Os05g0357800 – Os05g0357800 protein in Oryza sativa [Q0DIW0]

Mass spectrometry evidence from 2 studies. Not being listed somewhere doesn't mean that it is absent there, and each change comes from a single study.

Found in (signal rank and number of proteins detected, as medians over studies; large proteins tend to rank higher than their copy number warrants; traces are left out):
- seed  no. 2600 of 6000 (1 study)
- leaf  no. 4000 of 7800 (1 study)

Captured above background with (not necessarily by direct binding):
- pull-down from GPX1-overexpressing line vs wild type [pull-downs from native extracts of 2-week-old rice seedlings]: 5.9x (n=3)

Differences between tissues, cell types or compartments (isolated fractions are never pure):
- seed vs leaf [Oryza sativa]: 1.7x higher (n=3)